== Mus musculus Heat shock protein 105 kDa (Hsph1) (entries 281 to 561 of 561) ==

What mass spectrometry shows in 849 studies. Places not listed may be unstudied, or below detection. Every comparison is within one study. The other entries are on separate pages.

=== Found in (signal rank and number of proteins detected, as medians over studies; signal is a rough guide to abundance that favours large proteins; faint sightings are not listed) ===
sublingual gland [no. 1300 of 3900 (1 study)]
primary hepatocytes [no. 1500 of 4900 (2 studies, 1200 to 1800)]
aortic arch [no. 940 of 1900 (2 studies, 400 to 1500)]
alveolar type 2 cells [no. 1300 of 3700 (1 study)]
quadriceps muscle [no. 1200 of 3100 (3 studies, 560 to 1800)]
skeletal muscle [no. 1300 of 3500 (14 studies, middle half 850 to 1400)]
cerebrospinal fluid [no. 1100 of 2800 (1 study)]
gonadal adipose tissue [no. 1700 of 6400 (1 study)]
heart [no. 1400 of 4200 (25 studies, middle half 970 to 1700)]
peritoneal macrophages [no. 1800 of 6800 (1 study)]
gonadal white adipocytes [no. 1900 of 7600 (1 study)]
brown adipose tissue [no. 1500 of 4300 (11 studies, middle half 900 to 1600)]
submandibular gland [no. 1400 of 3900 (1 study)]
trachea [no. 820 of 1300 (1 study)]
visceral adipose tissue [no. 1900 of 6300 (2 studies, 1500 to 2200)]
epididymal white adipose tissue [no. 1700 of 5500 (4 studies, 730 to 2800)]
skin [no. 1800 of 5400 (2 studies, 1700 to 1800)]
gastric epithelial cells [no. 1600 of 4400 (1 study)]
kidney cortex [no. 1000 of 1800 (1 study)]
paw skin [no. 2000 of 6900 (2 studies, 1900 to 2100)]
blood myeloid cells [no. 1900 of 6000 (1 study)]
adipose tissue [no. 2000 of 6500 (1 study)]
osteoclasts [no. 1400 of 3400 (1 study)]
soleus muscle [no. 1700 of 4800 (5 studies, 710 to 1900)]
forepaw [no. 1500 of 3500 (1 study)]
subcutaneous white adipose tissue [no. 2000 of 6100 (3 studies, 1600 to 2500)]
muscle-tendon junction [no. 1500 of 3400 (1 study)]
lens fiber cells [no. 1300 of 2300 (1 study)]
microglia [no. 1900 of 5200 (9 studies, middle half 1100 to 2200)]
lacrimal gland [no. 1000 of 1500 (1 study)]
triceps brachii muscle [no. 1200 of 2000 (1 study)]
EpH4 cells [no. 1200 of 1800 (1 study)]
cortical thymic epithelial cells [no. 1500 of 2900 (1 study)]
skeletal muscle fibers [no. 1200 of 1800 (1 study)]
tendon [no. 1500 of 3000 (2 studies, 770 to 2300)]
intestinal epithelial cells [no. 2400 of 7300 (1 study)]
splenic red pulp macrophages [no. 2300 of 6400 (1 study)]
cecal submucosal edema [no. 1300 of 2100 (1 study)]
subcutaneous adipose tissue [no. 2300 of 6200 (2 studies, 1500 to 3000)]
synovial fluid [no. 1300 of 2000 (1 study)]
dorsal root ganglion macrophages [no. 1300 of 1900 (1 study)]
tibialis anterior muscle [no. 1600 of 3000 (1 study)]
bone marrow-derived dendritic cells [no. 1600 of 2900 (2 studies, 1500 to 1800)]
saliva [no. 1700 of 2700 (1 study)]
sperm [no. 2300 of 4600 (2 studies, 2100 to 2500)]
cortical GFP-negative cells [no. 2200 of 3900 (2 studies, 2000 to 2300)]
bone marrow neutrophils [no. 2200 of 4000 (3 studies, 2000 to 2800)]
lung neutrophils [no. 2200 of 4000 (2 studies, 2000 to 2400)]
round spermatids [no. 2900 of 6100 (2 studies, 2400 to 3400)]
nucleus pulposus [no. 2400 of 4300 (1 study)]
mesangial cells [no. 2300 of 3500 (1 study)]
liver-recruited macrophages [no. 2900 of 4600 (1 study)]

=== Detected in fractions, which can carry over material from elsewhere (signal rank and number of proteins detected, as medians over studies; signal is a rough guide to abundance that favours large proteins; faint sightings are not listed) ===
cerebral cortex, cytosol [no. 180 of 8200 (1 study)]
hippocampus, cytosol [no. 180 of 7800 (1 study)]
MC38 cells, culture medium [no. 95 of 1800 (1 study)]
primary myoblasts, cytoplasm [no. 160 of 3800 (1 study)]
MH-S cells, extracellular vesicles [no. 160 of 4300 (1 study)]
brain, synaptic vesicles [no. 180 of 3100 (1 study)]
brain, synaptoneurosomes [no. 220 of 4300 (1 study)]
embryonic stem cells, cytosol [no. 210 of 3300 (1 study)]
liver, extracellular matrix [no. 200 of 2800 (1 study)]
cortical neuron neurites, neurites [no. 270 of 4500 (1 study)]
liver, post-nuclear supernatant [no. 250 of 3800 (1 study)]
embryonic stem cells, nucleus [no. 280 of 4200 (1 study)]
Renca cells, extracellular vesicles [no. 130 of 840 (1 study)]
hippocampus, FACS-sorted mossy fiber synaptosomes [no. 230 of 2400 (1 study)]
lung, extracellular vesicles [no. 280 of 3600 (1 study)]
small intestinal epithelial cells, cytosol [no. 320 of 4900 (1 study)]
E0771 LM2 cells, plasma membrane [no. 280 of 3300 (1 study)]
cerebral cortex, synaptoneurosomes [no. 370 of 5500 (2 studies, 200 to 540)]
iKras PDAC cells, OOPS organic phase [no. 260 of 2600 (1 study)]
striatum, synaptosomes [no. 450 of 7800 (1 study)]
cerebral cortex, synaptosomes [no. 460 of 8100 (1 study)]
hepatic stellate cells, cytosol [no. 290 of 3100 (1 study)]
brain, synaptosomes [no. 230 of 1800 (1 study)]
striatum synaptosomes, synaptosomes [no. 270 of 2500 (1 study)]
astrocytes, culture medium [no. 330 of 3400 (1 study)]
embryonic fibroblasts, cytoplasm [no. 260 of 2000 (1 study)]
gonadal white adipocytes, culture medium [no. 480 of 6900 (1 study)]
striatum, synaptic mitochondria [no. 200 of 1000 (1 study)]
hippocampus, soluble fraction [no. 240 of 1500 (1 study)]
gastrocnemius muscle, soluble fraction [no. 410 of 4300 (1 study)]
cortical cultures, culture medium (Mus musculus with Human alphaherpesvirus 1) [no. 320 of 2600 (1 study)]
skeletal muscle, cytosol [no. 250 of 1500 (1 study)]
C2C12 cells, cytoplasm [no. 560 of 6900 (1 study)]
spinal cord, insoluble fraction [no. 420 of 3800 (1 study)]
Neuro-2a cells, soluble fraction [no. 240 of 1300 (1 study)]
mesothelial cells, cytosol [no. 450 of 4200 (1 study)]
small intestine, extracellular vesicles [no. 210 of 900 (1 study)]
cortical neuron soma, soma [no. 540 of 5800 (1 study)]
epiblast stem cells, chromatin [no. 460 of 4000 (1 study)]
cerebral cortex, synaptic fraction [no. 320 of 1700 (1 study)]
cortical cultures, culture medium [no. 400 of 2500 (1 study)]
cortical neurons, membranes [no. 350 of 1900 (1 study)]
3T3-J2 fibroblasts, culture medium [no. 270 of 1100 (1 study)]
cytotoxic T cells, culture medium [no. 270 of 1000 (1 study)]
brain, membranes [no. 540 of 3900 (3 studies, 420 to 990)]
cortical neurons, axons [no. 300 of 1100 (1 study)]
dermal microvascular endothelial cells, extracellular vesicles [no. 530 of 3300 (1 study)]
stem cells, chromatin [no. 610 of 4300 (1 study)]
embryonic stem cells, chromatin [no. 580 of 3900 (4 studies, 410 to 1100)]
synaptosomes [no. 450 of 2300 (2 studies, 430 to 470)]
pancreas, soluble fraction [no. 600 of 4000 (1 study)]
small intestinal epithelial cells, membranes [no. 770 of 6400 (1 study)]
brain, mitochondria [no. 510 of 2700 (2 studies, 470 to 540)]
liver, cytoplasm [no. 800 of 6600 (1 study)]
iKras PDAC cells, RNA-bound proteins (OOPS interface) [no. 480 of 2200 (1 study)]
cerebellum, synaptic membranes [no. 560 of 3000 (1 study)]
SCLC cells, extracellular vesicles [no. 500 of 2300 (1 study)]
frontal cortex, synaptosomes [no. 570 of 3000 (1 study)]
inferior colliculus, synaptosome-enriched P2 fraction [no. 730 of 4700 (1 study)]
hippocampus, P2 membrane fraction [no. 580 of 2900 (1 study)]
brown adipose tissue, mitochondria [no. 710 of 4300 (1 study)]
brain endothelial cells, culture medium [no. 490 of 2000 (1 study)]
early differentiated embryonic stem cells, chromatin [no. 720 of 4200 (1 study)]
hippocampus, synaptosomes [no. 620 of 3100 (5 studies, 520 to 760)]
prefrontal cortex, synaptic membranes [no. 630 of 3100 (1 study)]
pancreatic cancer cells, culture medium [no. 600 of 2800 (1 study)]
hippocampus, synaptic membranes [no. 620 of 2900 (1 study)]
brain, extracellular vesicles [no. 630 of 2900 (2 studies, 390 to 860)]
heart left ventricle, soluble fraction [no. 740 of 3800 (1 study)]
bone marrow, cytoplasm [no. 1100 of 7300 (1 study)]
GT1-7 cells, light organelle pellet [no. 760 of 3500 (1 study)]
embryonic fibroblasts, membranes [no. 790 of 3700 (1 study)]
GT1-7 cells, mitochondria [no. 830 of 3400 (1 study)]
striatum, synaptic membranes [no. 740 of 2700 (2 studies, 600 to 880)]
hepatic stellate cells, membranes [no. 930 of 3900 (1 study)]
brain and spinal cord, myelin [no. 1000 of 4400 (1 study)]
bone marrow neutrophils, neutrophil extracellular traps (Mus musculus with SFTS virus) [no. 990 of 4200 (1 study)]
heart, membranes [no. 1100 of 4900 (1 study)]
brain, nucleus [no. 880 of 3100 (1 study)]
C2C12 cells, nucleus [no. 1400 of 5800 (1 study)]
brain endothelial cells, extracellular vesicles [no. 1500 of 4900 (1 study)]
bone marrow, membranes [no. 2000 of 8900 (1 study)]
mesothelial cells, membranes [no. 1600 of 6000 (1 study)]
brain microvessels, microvascular fragments [no. 2100 of 9100 (1 study)]
lung, nuclear extract [no. 2100 of 7400 (1 study)]

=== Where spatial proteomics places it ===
cytosol [E14TG2a cells, RAW264.7 cells]

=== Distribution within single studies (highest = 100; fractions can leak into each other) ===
glomerular endothelial cells 100, podocytes 51, mesangial cells 24
brain 100, kidney 41, liver 41
thymus 100, spleen 65, lung 6, kidney 5
BV-2 cells 100, cultured microglia 25, microglia 12
cerebral cortex 100, hippocampus 94, cerebellum 49
brain 100, kidney 63, liver 53
brain 100, spleen 46, kidney 45, large intestine 40, down to gonadal adipose tissue 18
dorsal spinal cord 100, dorsal root ganglion 78, sciatic nerve 72, paw skin 23
fractions of neural stem cells: cytosol 100, whole 51, nucleus 10
septum 100, striatum 97, tectum 82, frontal cortex 81, down to cerebellum 42
cone photoreceptors 100, rod photoreceptors 5
fractions of 4T1 cells: blebbisomes 100, large extracellular vesicles 93, small extracellular vesicles 86, motile vesicles 46, down to 2800 g pellet 32

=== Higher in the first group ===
LPS + IL-4 stimulation vs naive, in primary B cells from mouse lymph nodes, activated in culture: 2.4-fold (n=3)
activated vs naive, in primary B cells from mouse lymph nodes: 1.6-fold (n=3)
LPS and IL-4 (24 h) vs naive, in CD19+ B cells sorted from lymph nodes of adult C57BL/6 mice: 1.8-fold (n=3)
TLR9 ligand added vs none, in wild-type B cells stimulated with anti-IgM and anti-CD40, in splenic CD23+ B cells from mice, purified and stimulated in vitro: 1.5-fold (n=4)
TLR9 ligand added vs none, in Rock1 knockout B cells stimulated with anti-IgM and anti-CD40, in splenic CD23+ B cells from mice, purified and stimulated in vitro: 1.5-fold (n=4)
anti-IgM (40 h) vs naive, in B cells purified from lymph nodes of adult C57BL/6 mice: 1.7-fold (n=3)
anti-IgM + anti-CD40 (40 h) vs naive, in B cells purified from lymph nodes of adult C57BL/6 mice: 2-fold (n=3)
anti-IgM + anti-CD40 + IL-4 (40 h) vs naive, in B cells purified from lymph nodes of adult C57BL/6 mice: 1.8-fold (n=3)
anti-IgM + IL-4 (40 h) vs naive, in B cells purified from lymph nodes of adult C57BL/6 mice: 1.5-fold (n=3)
H. pylori gavage (4 weeks) vs water gavage, in serum of mice: 18-fold (n=6)
24 h anti-CD3/CD28 activation vs resting, wild type, in naive CD4 T cells sorted from lymph nodes of mice: 3.9-fold (n=3)
CD3/CD28 activation for 24 h vs non-stimulated, empty vector, in primary CD4+ T cells from mice transduced with an empty vector: 1.6-fold (n=4)
CD3/CD28 activation for 48 h vs non-stimulated, empty vector, in primary CD4+ T cells from mice transduced with an empty vector: 1.9-fold (n=4)
CD3/CD28 stimulation for 48 h vs not stimulated, Foxk1 knockout, in CD8+ T cells from wild-type mice: 1.6-fold (n=4)
day 3 vs day 0 of reprogramming, wild-type, in mouse embryonic fibroblasts and early iPSC colonies during reprogramming with Yamanaka factors: 1.8-fold (n=3)
day 3 vs day 0 of reprogramming, CYLD-deficient, in mouse embryonic fibroblasts and early iPSC colonies during reprogramming with Yamanaka factors: 1.7-fold (n=3)
48 h of epiblast-like cell induction vs untreated, in mouse embryonic stem cells (E14TG2a) differentiated towards epiblast-like cells: 1.8-fold (n=4)
2iL to serum/LIF for 3 days vs 2iL, in mouse E14Tg2a embryonic stem cells: 1.5-fold (n=3)
8 weeks high-fat diet vs 8 weeks regular chow, in epididymal visceral white adipose tissue of mice: 2.5-fold (n=5)
4 weeks high-fat diet then 4 weeks chow vs 8 weeks regular chow, in epididymal visceral white adipose tissue of mice: 2.7-fold (n=5)
medium from Atg7 knockout adipocytes vs medium from wild type adipocytes, both on high-fat diet, in medium conditioned for 24 h by gonadal white adipose tissue adipocytes from high-fat-diet-fed mice: 2.3-fold (n=4)
heterozygous Chchd10 mutant knock-in vs wild type, in heart tissue of mice: 1.3-fold (n=4)
6-AN/Cys@ZIF-8 (24 h) vs untreated, in mouse Hepa1-6 hepatoma cells: 2.5-fold (n=4)
4 weeks vs 1 week of age, in kidney of C57BL/6J mice: 2.4-fold (n=10)
ethanol vs untreated, in wild-type cells, in mouse kidney medullary (KM) cells: 1.7-fold (n=3)
ethanol vs untreated, in Bbs4 knockout cells, in mouse kidney medullary (KM) cells: 1.7-fold (n=3)
MYC-driven hepatocellular carcinoma (MYC on) vs normal liver (MYC off), in liver of LAP-tTA/tetO-MYC mice: 2.1-fold (n=9)
HPRT1 DsiRNA lipid nanoparticles vs no lipid nanoparticles, wild type, in liver of mice: 2-fold (n=3)
4 weeks vs 1 week of age, in liver of C57BL/6J mice: 2.6-fold (n=10)
450 mOsm/l medium vs 350 mOsm/l control, both at 37 °C, in quiescent primary lung fibroblasts from mice, grown to confluence in culture: 1.7-fold (n=2)
low arginine vs normal arginine medium, both with GCN2iB, in mouse MBEC4 brain microvascular endothelial cells: 1.6-fold (n=3)
day 21 vs day 7 of osteogenic differentiation, in matrix vesicles isolated from extracellular matrix of MC3T3-E1 mouse osteoblast cultures: 1.5-fold (n=3)
osmotic stress (sucrose 450 mosm/L, 24 h) vs control medium, both mock transfected, in mouse embryonic fibroblast (MEF) cells: 1.7-fold (n=5)
osmotic stress (sucrose 450 mosm/L, 24 h) vs control medium, both Bpgm knockdown, in mouse embryonic fibroblast (MEF) cells: 1.9-fold (n=5)
24 h activation with anti-CD3/CD28 vs resting, young mice, in naive CD4+ T cells purified from spleens of mice: 2.4-fold (n=3)
Erk1 R84H vs wild-type Erk1, day 3, in NIH3T3 mouse fibroblast stable clones expressing human Erk1: 1.7-fold (n=3)
postnatal day 5 vs day 2, in oocytes isolated from mouse ovaries: 8.7-fold (n=6)
beta-cell Vps41 knockout vs floxed control, in pancreatic islets of female mice: 1.6-fold (n=3)
24 h 2D culture of primary hepatocytes vs whole liver, in primary hepatocytes isolated from liver of adult male C57BL/6NTac mice and 2D-cultured vs liver of adult male C57BL/6NTac mice: 2-fold (n=8)
IFN-γ activation vs resting, in phagosomes isolated from RAW264.7 mouse macrophages: 2.8-fold (n=3)
Maea conditional knockout vs wild type, in sorted blood reticulocytes of mice: 1.3-fold (n=3)
Maea conditional knockout (Vav1-Cre) vs wild type, in sorted blood reticulocytes of mice: 1.5-fold (n=2)
round spermatids vs late diplotene spermatocytes, in sorted male germ cells from mouse testis: 3.3-fold (n=3)
hypergravity (3 g) vs normal gravity (1 g), in soleus muscle of adult male C57BL/6J mice: 1.5-fold (n=5)
activated (CD11a-positive) vs control (CD11a-negative) CD4+ T cells, in P2rx7 knockout mice, in flow-sorted splenic CD4+ T cells from Plasmodium chabaudi-infected mice at day 6 of infection: 1.8-fold (n=3)
high-fat diet vs control diet, in visceral white adipose tissue of adult male C57BL/6 mice: 1.7-fold (n=6)

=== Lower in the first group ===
trametinib plus nintedanib (3 days) vs untreated, in secreted proteins in concentrated culture supernatant of mouse 9091 pancreatic cancer cells: 2.2-fold (n=3)
trametinib plus nintedanib (7 days) vs untreated, in secreted proteins in concentrated culture supernatant of mouse 9091 pancreatic cancer cells: 2.3-fold (n=3)
blastocyst vs full-grown oocyte, in blastocysts from C57BL/6J female x PWK/PhJ male mice, cultured in vitro from 8-cell embryos vs full-grown oocytes of C57BL/6J female mice: 3.3-fold (n=2)
mTOR inhibitor (2 days) vs normal E4.5, in single pre-implantation mouse embryos: 1.5-fold (n=5)
mTOR inhibitor (5 days) vs normal E4.5, in single pre-implantation mouse embryos: 2.3-fold (n=4)
Compound 27 Elovl1 inhibitor (7 days) vs vehicle, in membrane fraction of bone marrow cells from INR leukemic mice co-cultured with bone marrow endothelial cells: 3.1-fold (n=3)
leukemia with heterozygous mutant IL7R vs control pro/pre-B cells, in sorted CD45-intermediate B220-intermediate IgM-negative pro- and pre-B cell precursors from bone marrow of mice: 1.5-fold (n=3)
Dysferlin knockout vs wild type, both after transverse aortic constriction, in isolated left ventricular cardiomyocytes of adult mice: 2.1-fold (n=9)
neonatal vs normal-hearing adult, in cochleae of male BALB/c mice vs cochleae of adult male BALB/c mice: 2.4-fold (n=3)
wild-type C. rodentium-attached cells (6 dpi) vs uninfected, in EpCAM+ colonic epithelial cells sorted from distal colon of C57BL/6 mice: 2-fold (n=3)
CRM12 C. rodentium-attached cells (6 dpi) vs uninfected, in EpCAM+ colonic epithelial cells sorted from distal colon of C57BL/6 mice: 2.1-fold (n=3)
C. rodentium-attached vs non-attached cells, wild-type infection at 6 dpi, in EpCAM+ colonic epithelial cells sorted from distal colon of C57BL/6 mice: 2.7-fold (n=3)
C. rodentium-attached vs non-attached cells, CRM12 infection at 6 dpi, in EpCAM+ colonic epithelial cells sorted from distal colon of C57BL/6 mice: 2.5-fold (n=3)
CYLD-deficient vs wild-type, day 3 of reprogramming, in mouse embryonic fibroblasts and early iPSC colonies during reprogramming with Yamanaka factors: 1.8-fold (n=3)
CYLD-deficient vs wild-type, day 4 of reprogramming, in mouse embryonic fibroblasts and early iPSC colonies during reprogramming with Yamanaka factors: 1.6-fold (n=3)
dTAG-V1 (24 h) vs DMSO, in ZFP143-FKBP knock-in E14 mouse embryonic stem cells: 1.8-fold (n=4)
50 nM rapamycin (40 h) vs DMSO in Ctu1 knockout cells, in mouse EPP2 pancreatic cancer cells with doxycycline-induced Cas9: 1.6-fold (n=5)
50 nM rapamycin (40 h) vs DMSO in Elp3 knockout cells, in mouse EPP2 pancreatic cancer cells with doxycycline-induced Cas9: 1.6-fold (n=5)
COX10 knockout vs wild type, in gastrocnemius muscle of adult male mice: 1.9-fold (n=3)
day 4 neutrophils vs day 0 progenitors, control cells, in neutrophils differentiated from mouse Hoxb8 cells for 4 days vs mouse Hoxb8 cell-derived progenitors, before differentiation: 3.1-fold (n=3)
differentiated enterocyte-like state (Wnt inhibition with IWP-2) vs crypt-like state (Wnt stimulation with CHIR99021), in mini-gut organoids grown from mouse Lgr5+ intestinal stem cells in Matrigel: 2-fold (n=3)
differentiated (Wnt inhibition, IWP-2) vs crypt-like (Wnt stimulation, CHIR99021), in mini-gut organoids grown in Matrigel from mouse Lgr5+ intestinal stem cells: 2-fold (n=3)
unilateral ureteral obstruction vs sham operation, in kidney of adult mice: 2-fold (n=5)
postnatal day 1 vs embryonic day 15.5, wild type, in whole lenses of postnatal day 1 C57BL/6J mice vs whole lenses of embryonic day 15.5 C57BL/6J mice: 1.3-fold (n=3)
Apc/Smad4 intestinal cancer cachexia vs wild-type littermates, females, in liver of C57BL/6N-background mice: 1.3-fold (n=2)
SEKI melanoma xenograft cachexia vs tumour-free controls, females, in liver of BALB/c nude mice: 1.3-fold (n=2)
32 °C vs 37 °C, both in 350 mOsm/l medium, in quiescent primary lung fibroblasts from mice, grown to confluence in culture: 2.3-fold (n=2)
4F mini-oocytes (day 21) vs in vivo fully grown oocytes, in oocyte-like cells (mini-oocytes) induced in culture from mouse embryonic stem cells vs fully grown oocytes collected from ovaries of mice: 1.6-fold (n=3)
8F mini-oocytes (day 21) vs in vivo fully grown oocytes, in oocyte-like cells (mini-oocytes) induced in culture from mouse embryonic stem cells vs fully grown oocytes collected from ovaries of mice: 1.6-fold (n=3)
postnatal day 15 vs day 10, in oocytes isolated from mouse ovaries: 2.2-fold (n=6)
CAG-TFAM overexpression vs control, in skeletal muscle of C57BL/6N mice: 2.3-fold (n=4)
early diplotene vs late pachytene spermatocytes, in sorted male germ cells from mouse testis: 2.2-fold (n=3)

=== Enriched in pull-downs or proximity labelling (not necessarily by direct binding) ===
anti-gephyrin antibody 3B11 pull-down vs control IgG pull-down, in pull-downs with anti-gephyrin or control binders from cortex and hippocampus lysates of adult C57BL/6J mice vs pull-downs with control IgG from cortex and hippocampus lysates of adult C57BL/6J mice: quantified only in 3B11 antibody (n=3, technical repeats)
anti-gephyrin DARPin-hFc 27F3 pull-down vs control DARPin E3_5-hFc pull-down, in pull-downs with anti-gephyrin or control binders from cortex and hippocampus lysates of adult C57BL/6J mice: quantified only in DARPin 27F3 (n=3, technical repeats)
anti-gephyrin DARPin-hFc 27G2 pull-down vs control DARPin E3_5-hFc pull-down, in pull-downs with anti-gephyrin or control binders from cortex and hippocampus lysates of adult C57BL/6J mice: quantified only in DARPin 27G2 (n=3, technical repeats)
VGLL3-Flag pull-down vs empty vector control, proliferating myoblasts, in anti-FLAG pull-downs from proliferating mouse C2C12 myoblasts transduced with retrovirus: 4.3-fold (n=3)
VGLL3-Flag pull-down vs empty vector control, differentiated myotubes, in anti-FLAG pull-downs from mouse C2C12 myotubes differentiated for 72 h and transduced with retrovirus: 3-fold (n=3)
FLAG-C18ORF25 pull-down vs FLAG-GFP alone, basal state, in anti-FLAG pull-downs from mouse C2C12 myotubes expressing FLAG-C18ORF25 vs anti-FLAG pull-downs from mouse C2C12 myotubes expressing FLAG-GFP: 2.2-fold (n=4)
Aldh1l1-TurboID astrocyte pull-down vs no-TurboID control pull-down, in streptavidin pull-downs from cortex of adult mice: 3.4-fold (n=5)
wild-type bait pull-down vs control pull-down, in affinity pull-downs from cultured mouse cells: 5.5-fold (n=3)
TBK1 pull-down vs GFP alone, in affinity pull-downs from cultured mouse cells: 2.5-fold (n=8)
TUBA4A pull-down vs GFP alone, in affinity pull-downs from cultured mouse cells: 22-fold (n=8)
EGFP-Fis1 pull-down vs EGFP-OMP25 pull-down, in anti-GFP pull-downs from mouse fibroblasts expressing EGFP-tagged bait: 2.7-fold (n=3)
anti-Z-AAT immunoprecipitation in PiZ mice vs in wild-type mice, in anti-human alpha-1 antitrypsin immunoprecipitates from livers of male C57BL/6J mice: quantified only in AAT IP PiZ (n=4)
GFP-liprin-α1 pull-down vs GFP alone, basal glucose, in anti-GFP pull-downs from mouse MIN6 cells expressing GFP-liprin-α1 vs anti-GFP pull-downs from mouse MIN6 cells expressing GFP: quantified only in Liprin basal (n=3)
anti-ARGLU1 pull-down vs IgG, both dexamethasone-treated, in RIME antibody pull-downs from mouse Neuro-2a cells: 19-fold (n=2)
Advillin-Cre TurboID vs Cre-negative control, both given biotin water, in streptavidin pull-downs from plantar paw skin of adult mice fed biotin water: quantified only in TurboID peripheral terminals (n=9)
APEX2 labeling vs APEX2-negative control, in streptavidin pull-downs from ventral midbrain of adult mice with APEX2 expressed in dopaminergic neurons: 5.6-fold (n=4)

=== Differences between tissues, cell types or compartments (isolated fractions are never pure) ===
MoVes vs small EVs, in extracellular vesicles from mouse 4T1 breast cancer cells: 1.6-fold lower (n=3)
MoVes vs large EVs, in extracellular vesicles from mouse 4T1 breast cancer cells: 2.3-fold lower (n=3)
brain capillary fraction vs whole brain lysate, in Mus musculus: 4.4-fold lower (n=4)
isolated brain endothelial cells vs full brain tissue, in Mus musculus: 3.2-fold lower (n=4)
cerebellum vs frontal cortex, in Mus musculus: 1.9-fold lower (n=8)
secretory progenitors and deep crypt secretory cells vs stem cells, in Mus musculus: 2.7-fold lower (n=3)
GFP-positive interneurons vs GFP-negative cells, both from sham mice, in Mus musculus: 2-fold higher (n=6)
GFP-positive interneurons vs GFP-negative cells, both sham, in Mus musculus: 1.9-fold higher (n=6)
villi vs crypts, both pair-fed, in Mus musculus: 1.7-fold lower (n=7)
kidney vs brain, in Mus musculus: 2.5-fold lower (n=2)
kidney vs brain, in Mus musculus: 1.6-fold lower (n=2)
liver vs brain, in Mus musculus: 2.4-fold lower (n=2)
pericentric heterochromatin vs whole nuclei, liver, in Mus musculus liver: quantified only in liver nuclei (n=3)
liver vs brain, in Mus musculus: 1.9-fold lower (n=2)
lung vs liver, ZT7, in Mus musculus nuclear extract: 2.1-fold higher (n=3)
mesangial cells vs endothelial cells, in Mus musculus: 4.1-fold lower (n=5)
nucleus vs whole cell input, in mouse neural stem cells: 5.1-fold lower (n=4)
nucleus vs cytosol, in mouse neural stem cells: 9.8-fold lower (n=4)
podocytes vs endothelial cells, in Mus musculus: 2-fold lower (n=5)
preCFU-E vs preMegE, both wild type, in Mus musculus: 1.9-fold higher (n=3)
TIS vs parental cell lysate, in Mus musculus T-cell blasts: 3.3-fold lower (n=3)
exosomes vs parental cell lysate, in Mus musculus T-cell blasts: 7.5-fold lower (n=3)
TIS vs parental cell lysate, in Mus musculus T-cell blasts: 3-fold lower (n=3)
exosomes vs parental cell lysate, in Mus musculus T-cell blasts: 2.9-fold lower (n=3)
CD8+ vs CD4+ T-cell blast lysate, in Mus musculus T-cell blasts: 1.5-fold higher (n=3)
tendon vs muscle-tendon junction, in soleus muscle of mice, dissected into parts: 2.1-fold lower (n=4)

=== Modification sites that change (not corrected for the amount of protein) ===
S509 phosphorylation (Q61699): EPO vs untreated, wild-type JAK2, in mouse Ba/F3 pro-B cells expressing JAK2: quantified only in WT untreated (n=4)
S510 phosphorylation (Q61699): ruxolitinib and EPO vs EPO alone, wild-type JAK2, in mouse Ba/F3 pro-B cells expressing JAK2: 2.3-fold lower (n=4)
S555 phosphorylation (Q61699): pilocarpine-induced status epilepticus vs mock treatment, both 24 h after, diazepam given to both, in hippocampus of adult male C57BL/6N mice: 1.4-fold higher (n=4)
S558 phosphorylation (Q61699): 32 °C vs 37 °C, both in 350 mOsm/l medium, in quiescent primary lung fibroblasts from mice, grown to confluence in culture: 1.7-fold lower (n=2)
S558 phosphorylation (Q61699): day 3 vs day 1 after plating, Erk1 R84H, in mouse NIH3T3 cell clones stably expressing human Erk1: 1.8-fold higher (n=3)
S810 phosphorylation (Q61699): ruxolitinib and EPO vs EPO alone, wild-type JAK2, in mouse Ba/F3 pro-B cells expressing JAK2: 2.1-fold lower (n=4)
S810 phosphorylation (Q61699): long-acting glucagon analogue vs vehicle, chow diet, in liver of mice: 1.9-fold lower (n=4)
S852 phosphorylation (Q61699): 450 mOsm/l medium vs 350 mOsm/l control, both at 37 °C, in quiescent primary lung fibroblasts from mice, grown to confluence in culture: 2-fold higher (n=2)
T486 phosphorylation (Q61699): day 3 vs day 1 after plating, wild-type Erk1, in mouse NIH3T3 cell clones stably expressing human Erk1: 1.9-fold higher (n=3)
T503 phosphorylation (Q61699): pilocarpine-induced status epilepticus vs mock treatment, both 24 h after, diazepam given to both, in hippocampus of adult male C57BL/6N mice: 1.3-fold higher (n=4)
Y644 phosphotyrosine (Q61699): Fgfr2 lacking exon 18 vs full-length Fgfr2, in mouse NMuMG mammary epithelial cells stably expressing the indicated construct: 3.3-fold lower (n=3)